Title: Glutaredoxin-like protein YDR286C (YDR286C), Saccharomyces cerevisiae [Q05530]

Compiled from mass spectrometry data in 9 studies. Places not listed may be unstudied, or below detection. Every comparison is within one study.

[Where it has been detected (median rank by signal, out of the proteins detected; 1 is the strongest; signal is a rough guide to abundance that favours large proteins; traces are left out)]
- cultured cells | #2000 of 3400 (4 studies, 1300 to 2500)

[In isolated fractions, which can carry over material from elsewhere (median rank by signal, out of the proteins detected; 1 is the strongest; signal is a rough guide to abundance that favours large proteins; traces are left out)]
- cultured cells, mitochondria | #720 of 2800 (1 study)

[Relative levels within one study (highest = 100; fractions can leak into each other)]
- fractions of cultured cells: 3,000 g pellet 100, 1,000 g pellet 88, 6,000 g pellet 23

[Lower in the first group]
- ups1Δ vs wild type, in Saccharomyces cerevisiae cells grown in synthetic complete glucose medium: 2.7x (n=4)
- 5 h vs 0 h in sporulation medium, in diploid SK1 budding yeast cells: 2.2x (n=3)
- 10 h vs 0 h in sporulation medium, in diploid SK1 budding yeast cells: 2.5x (n=3)
- prior heat shock vs no heat shock, 1 h glucose starvation, in haploid Saccharomyces cerevisiae cells grown in SCD medium: 2.2x (n=4)